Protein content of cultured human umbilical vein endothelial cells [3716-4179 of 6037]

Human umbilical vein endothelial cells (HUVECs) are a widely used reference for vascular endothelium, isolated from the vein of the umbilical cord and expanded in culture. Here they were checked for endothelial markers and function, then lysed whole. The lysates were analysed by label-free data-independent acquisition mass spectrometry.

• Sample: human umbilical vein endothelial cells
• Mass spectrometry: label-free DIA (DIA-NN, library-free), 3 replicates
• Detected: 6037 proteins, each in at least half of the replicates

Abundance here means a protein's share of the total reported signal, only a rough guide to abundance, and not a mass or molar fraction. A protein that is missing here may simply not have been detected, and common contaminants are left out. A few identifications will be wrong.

SCO1: 18 ppm; TMEM97: 18 ppm; RMC1: 18 ppm; TRMT1L: 18 ppm; PCCA: 18 ppm; FGF2: 18 ppm; RUFY2: 18 ppm; DHRS1: 18 ppm; VWA8: 18 ppm; CNOT10: 18 ppm; GUF1: 18 ppm; NEDD8: 18 ppm; FAM118B: 18 ppm; COG8: 18 ppm; PCID2: 18 ppm; GPRC5A: 18 ppm; UVRAG: 18 ppm; GDE1: 18 ppm; CHPF2: 18 ppm; BTAF1: 18 ppm; MPI: 18 ppm; PCNP: 18 ppm; TAF9/TAF9B: 18 ppm; HYCC1: 18 ppm; PTPN14: 18 ppm; FMR1: 17 ppm; MAPK8: 17 ppm; XPC: 17 ppm.
RRM2: 17 ppm; AP1G2: 17 ppm; OXSM: 17 ppm; DNAJC19: 17 ppm; NEK9: 17 ppm; KIF1C/KIF1B/KIF1A: 17 ppm; GALNT4: 17 ppm; UCHL3: 17 ppm; TRPV2: 17 ppm; CWF19L1: 17 ppm; SMG9: 17 ppm; CHMP7: 17 ppm; UPF2: 17 ppm; RIOX1: 17 ppm; SNF8: 17 ppm; RINT1: 17 ppm; IREB2: 17 ppm; PUS3: 17 ppm; EHMT1: 17 ppm; SLC12A7: 17 ppm; RPA3: 17 ppm; RPAP3: 17 ppm; GSTM3: 17 ppm; MANBA: 17 ppm; CBFB: 17 ppm; EFR3A: 17 ppm; FARS2: 17 ppm; EFCAB14: 17 ppm.
WDR6: 17 ppm; TOX4: 17 ppm; NBEAL2: 17 ppm; MACROD1: 17 ppm; YTHDF1: 17 ppm; AKAP10: 17 ppm; USP18: 17 ppm; IFI44L: 17 ppm; MORF4L2/MORF4L1: 17 ppm; TTC1: 17 ppm; ALDH6A1: 17 ppm; ST6GALNAC3: 17 ppm; NSMCE1: 17 ppm; SLC25A46: 17 ppm; CARD8: 17 ppm; SELENOI: 17 ppm; FILIP1L: 17 ppm; SCRN2: 17 ppm; DCAF13: 17 ppm; FAM120B: 17 ppm; BRD4: 17 ppm; PLPP6: 17 ppm; ASCC1: 17 ppm; TSC22D4: 17 ppm; ODR4: 17 ppm; LRCH1: 17 ppm; CTDP1: 17 ppm; GOPC: 17 ppm.
FAR1: 17 ppm; PRKAA2/PRKAA1: 17 ppm; KIF1B/KIF1A: 17 ppm; C8orf33: 17 ppm; PARG: 17 ppm; DNTTIP2: 17 ppm; ARMT1: 17 ppm; ZC3H14: 17 ppm; ZNF622: 17 ppm; TRIP11: 17 ppm; CCRL2: 17 ppm; BACE2: 17 ppm; PLAUR: 17 ppm; PPP2R2D: 17 ppm; SLC35A4: 17 ppm; CRIM1: 17 ppm; MAP3K11: 17 ppm; STAU2: 17 ppm; WDR44: 17 ppm; SUFU: 17 ppm; RAB43: 17 ppm; EEFSEC: 17 ppm; WDFY3: 17 ppm; TNS3: 17 ppm; DNAJC17: 17 ppm; B4GAT1: 17 ppm; TK1: 17 ppm; ATG9A: 17 ppm.
ACAD11: 17 ppm; CHD2: 17 ppm; EMC8: 17 ppm; ALG11: 17 ppm; STRN4: 17 ppm; PELO: 17 ppm; DAXX: 16 ppm; LRWD1: 16 ppm; AGL: 16 ppm; PRR14: 16 ppm; SERINC3: 16 ppm; MAD1L1: 16 ppm; TFB1M: 16 ppm; CRYZL1: 16 ppm; UQCC2: 16 ppm; MIEF1: 16 ppm; IRF3: 16 ppm; DNAAF10: 16 ppm; RBM34: 16 ppm; BPTF: 16 ppm; CIC: 16 ppm; MINK1: 16 ppm; KDM2A: 16 ppm; INTS6: 16 ppm; HDGFL2: 16 ppm; TIMM17B: 16 ppm; EPB41L1: 16 ppm; NAV1: 16 ppm.
LACTB2: 16 ppm; CHEK2: 16 ppm; IRF2BP1: 16 ppm; CARD6: 16 ppm; TRMU: 16 ppm; FBXO22: 16 ppm; CDC27: 16 ppm; GNL3L: 16 ppm; OGFOD1: 16 ppm; SUGP2: 16 ppm; INTS9: 16 ppm; INPPL1: 16 ppm; NAF1: 16 ppm; SLC38A10: 16 ppm; NKRF: 16 ppm; PI4KB: 16 ppm; LRBA: 16 ppm; MTFP1: 16 ppm; RALGAPB: 16 ppm; ITGB2: 16 ppm; NCOA7: 16 ppm; CTBS: 16 ppm; MRPS26: 16 ppm; ITCH: 16 ppm; TM6SF1: 16 ppm; TRABD: 16 ppm; CMTR1: 16 ppm; SLC25A17: 16 ppm.
FBXO38: 16 ppm; CAND2/CAND1: 16 ppm; SHKBP1/KCTD3: 16 ppm; USP4: 16 ppm; LRP10: 16 ppm; SMTN: 16 ppm; MFSD5: 16 ppm; LCLAT1: 16 ppm; NUDT1: 16 ppm; WDR45B: 16 ppm; PRKD1/PRKD2: 16 ppm; MRPS15: 16 ppm; MARK3: 16 ppm; SRPX2: 16 ppm; CLIP1: 16 ppm; MTFMT: 16 ppm; SLC4A7: 16 ppm; PARVB: 16 ppm; VAV2: 16 ppm; TOMM22: 16 ppm; TSC2: 16 ppm; RBBP9: 16 ppm; ROCK1: 16 ppm; UBL5: 16 ppm; PEA15: 16 ppm; SPAST: 16 ppm; NOP14: 16 ppm; TMEM147: 16 ppm.
SAP30BP: 16 ppm; SIRT3: 16 ppm; VARS2: 15 ppm; SEC14L1: 15 ppm; GALC: 15 ppm; SLC44A1: 15 ppm; RBM45: 15 ppm; TCF4: 15 ppm; TSPYL1: 15 ppm; MME: 15 ppm; MTMR14: 15 ppm; BRD3: 15 ppm; GK/GK3/GK2: 15 ppm; RIN2: 15 ppm; MAPK6: 15 ppm; BIRC6: 15 ppm; FBXL8: 15 ppm; CHUK: 15 ppm; VPS33A: 15 ppm; MED30: 15 ppm; TRAM2: 15 ppm; JCAD: 15 ppm; TRRAP: 15 ppm; KLC4: 15 ppm; NAA30: 15 ppm; MFGE8: 15 ppm; RGS19: 15 ppm; PMS2: 15 ppm.
RBM19: 15 ppm; TRPT1: 15 ppm; AP1S2: 15 ppm; RIOK3: 15 ppm; RSPRY1: 15 ppm; ELK3: 15 ppm; PRKCD: 15 ppm; AK4: 15 ppm; SOS1: 15 ppm; ARHGAP22: 15 ppm; PPIP5K2: 15 ppm; AGPAT2: 15 ppm; LYSMD3: 15 ppm; MON2: 15 ppm; NCK1: 15 ppm; SUOX: 15 ppm; METTL13: 15 ppm; UBE2E3: 15 ppm; VPS52: 15 ppm; SPRYD7: 15 ppm; INTS7: 15 ppm; MSRB2: 15 ppm; IRF9: 15 ppm; WIPF2: 15 ppm; CHMP6: 15 ppm; INTS3: 15 ppm; ATPAF1: 15 ppm; CDKN1A: 15 ppm.
DDX60: 15 ppm; RWDD4: 15 ppm; TMEM259: 15 ppm; BMX: 15 ppm; GTF3C2: 15 ppm; ZMYM4: 15 ppm; ENTPD1: 15 ppm; SCRN3: 15 ppm; ZC3HC1: 15 ppm; DHRSX: 15 ppm; PDCL: 15 ppm; FHIP2A: 15 ppm; ABT1: 15 ppm; PTGFRN: 15 ppm; TMEM160: 15 ppm; STXBP5: 15 ppm; PPP3CC: 15 ppm; HMG20A: 15 ppm; FBLN1: 15 ppm; HPS5: 15 ppm; UCHL5: 15 ppm; INTS1: 15 ppm; MTMR9: 15 ppm; BRD9: 15 ppm; GCAT: 15 ppm; WIZ: 15 ppm; PIGO: 15 ppm; SELENOH: 15 ppm.
COG4: 15 ppm; POM121C/POM121: 15 ppm; PLEKHG2: 15 ppm; AKAP13: 15 ppm; PNPLA4: 15 ppm; CDKAL1: 15 ppm; CCDC127: 15 ppm; MYO10: 15 ppm; MED14: 15 ppm; MAEA: 15 ppm; HIRA: 15 ppm; PAXBP1: 15 ppm; SMARCA1: 15 ppm; BASP1: 15 ppm; GTF2B: 15 ppm; AFAP1L1: 15 ppm; USP40: 15 ppm; ARMCX2: 15 ppm; ATAD3B: 15 ppm; RNF31: 15 ppm; TRIM33: 15 ppm; AARSD1: 15 ppm; P4HTM: 15 ppm; ITM2B: 15 ppm; THADA: 15 ppm; PSMD10: 15 ppm; PIK3R1: 15 ppm; OPA3: 15 ppm.
PLEKHM1: 15 ppm; RUSF1: 14 ppm; SH3RF1: 14 ppm; SLC25A40: 14 ppm; MKRN2: 14 ppm; B4GALT7: 14 ppm; RNGTT: 14 ppm; THOC5: 14 ppm; CAMKV: 14 ppm; THEM4: 14 ppm; RAB4A: 14 ppm; PAM: 14 ppm; TASOR: 14 ppm; HBS1L: 14 ppm; TAOK1: 14 ppm; GTPBP2: 14 ppm; MED23: 14 ppm; MPHOSPH8: 14 ppm; TBC1D20: 14 ppm; CALHM5: 14 ppm; RPS6KA4: 14 ppm; BCHE: 14 ppm; UGGT2: 14 ppm; LSM14B: 14 ppm; AKR1C3: 14 ppm; TTC9C: 14 ppm; FAF1: 14 ppm; VKORC1: 14 ppm.
CSTF2T: 14 ppm; ARPP19: 14 ppm; ABCB10: 14 ppm; TLE1/TLE3/TLE4: 14 ppm; ZNF148: 14 ppm; BUD23: 14 ppm; SCARB1: 14 ppm; DHPS: 14 ppm; KDM4A: 14 ppm; KRIT1: 14 ppm; RIF1: 14 ppm; NCAPD2: 14 ppm; TENT2: 14 ppm; NUDT9: 14 ppm; ABCG1: 14 ppm; ANAPC5: 14 ppm; ARID1B: 14 ppm; CCT6B: 14 ppm; CTU2: 14 ppm; LAMA5: 14 ppm; FITM2: 14 ppm; PPM1A: 14 ppm; ZDHHC3: 14 ppm; ADARB1: 14 ppm; SYNRG: 14 ppm; PPT2: 14 ppm; RRP7A: 14 ppm; NCKIPSD: 14 ppm.
PGS1: 14 ppm; TBC1D2B: 14 ppm; RNF166: 14 ppm; AGPAT1: 14 ppm; DGAT1: 14 ppm; KCTD10: 14 ppm; GPR89A/GPR89B: 14 ppm; SPG7: 14 ppm; MYO3B: 14 ppm; M6PR: 14 ppm; FUT8: 14 ppm; SMC6: 14 ppm; ADAM17: 14 ppm; LIG1: 14 ppm; TATDN1: 14 ppm; ZC3H11A: 14 ppm; SLC38A7: 14 ppm; FYCO1: 14 ppm; MTR: 14 ppm; CDK12: 14 ppm; WDR70: 14 ppm; DBR1: 14 ppm; SKP1: 14 ppm; NCKAP5: 14 ppm; PLXNB2: 14 ppm; MOCS3: 14 ppm; RBM27: 14 ppm; RAMAC: 14 ppm.
DUSP23: 14 ppm; NARS2: 14 ppm; MOB2: 14 ppm; HTATSF1: 14 ppm; HSPBP1: 14 ppm; COG7: 14 ppm; STAM2: 14 ppm; TRAPPC12: 14 ppm; EMSY: 14 ppm; PPIL3: 14 ppm; SLC30A6: 14 ppm; SPOUT1: 14 ppm; PANX1: 14 ppm; PPIL4: 13 ppm; EXOSC1: 13 ppm; SETDB1: 13 ppm; DDX31: 13 ppm; TRIP6: 13 ppm; EDEM3: 13 ppm; STAG2: 13 ppm; PPP2R5A: 13 ppm; AKR1B15/AKR1B1: 13 ppm; SLC43A3: 13 ppm; UNC93B1: 13 ppm; CASTOR2: 13 ppm; TPRKB: 13 ppm; SCAF1: 13 ppm; FASTKD5: 13 ppm.
SELENOO: 13 ppm; TCTN3: 13 ppm; WDR37: 13 ppm; GLMN: 13 ppm; TIMM29: 13 ppm; FADS3: 13 ppm; SLC25A15: 13 ppm; EXOSC9: 13 ppm; MCM3AP: 13 ppm; CDC42EP2: 13 ppm; NOTCH1: 13 ppm; WASH3P/WASH2P: 13 ppm; CERT1: 13 ppm; SAP30: 13 ppm; GALM: 13 ppm; NME7: 13 ppm; MTIF2: 13 ppm; LEO1: 13 ppm; CAMSAP2: 13 ppm; KEAP1: 13 ppm; NDST1: 13 ppm; GATB: 13 ppm; TRAF7: 13 ppm; INTS5: 13 ppm; ZNF326: 13 ppm; NUDT4B/NUDT4: 13 ppm; FAM3A: 13 ppm; CERCAM: 13 ppm.
DCUN1D1: 13 ppm; DNAJB12: 13 ppm; ZPR1: 13 ppm; MPDZ: 13 ppm; CSNK1G1: 13 ppm; RPAP1: 13 ppm; TMA16: 13 ppm; ASMTL: 13 ppm; LSM6: 13 ppm; TBC1D22A: 13 ppm; NME4: 13 ppm; COG2: 13 ppm; RPP25L: 13 ppm; DCAF1: 13 ppm; SUGP1: 13 ppm; PPFIA1: 13 ppm.